## 12,13-EpOME

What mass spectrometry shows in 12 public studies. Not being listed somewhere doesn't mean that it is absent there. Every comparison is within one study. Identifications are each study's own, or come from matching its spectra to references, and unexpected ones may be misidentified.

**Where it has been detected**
- blood plasma (Homo sapiens) — 3 studies
- mother bulb (Corydalis yanhusuo) — 1 study
- son bulb (Corydalis yanhusuo) — 1 study
- liver (Homo sapiens) — 1 study
- jejunum lumen (Homo sapiens) — 1 study
- feces (Homo sapiens) — 1 study
- amniotic fluid (Homo sapiens) — 1 study
- liver (Macaca fascicularis) — 1 study
- blood serum (Macaca fascicularis) — 1 study
- hepatic portal vein serum (Macaca fascicularis) — 1 study
- heart (Mus musculus) — 1 study
- hippocampus (Mus musculus) — 1 study
- hypothalamus (Mus musculus) — 1 study
- medulla (Mus musculus) — 1 study
- midbrain (Mus musculus) — 1 study
- olfactory bulb (Mus musculus) — 1 study
- pons (Mus musculus) — 1 study
- thalamus (Mus musculus) — 1 study
- basal ganglia (Mus musculus) — 1 study
- liver (Mus musculus) — 1 study
- small intestine lumen (microbial community with Homo sapiens) — 1 study
- stool (microbial community with Homo sapiens) — 1 study

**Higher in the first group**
- mother bulbs of field-grown Corydalis yanhusuo; maturity period vs expansion period: 3.5x (n=3)
- son bulbs of field-grown Corydalis yanhusuo; maturity period vs expansion period: 2x (n=3)

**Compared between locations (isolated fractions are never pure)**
- Corydalis yanhusuo; son bulb vs mother bulb, expansion period: 2.4x higher (n=3)